ALPL (Alkaline phosphatase), Cavia porcellus [H0V961]

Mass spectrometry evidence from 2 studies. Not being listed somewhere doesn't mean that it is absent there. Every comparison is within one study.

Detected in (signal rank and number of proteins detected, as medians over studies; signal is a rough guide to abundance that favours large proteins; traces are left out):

- cochlea; rank 580 of 1300 (1 study)
- choroid; rank 1700 of 6700 (1 study)
- sclera; rank 3700 of 6100 (1 study)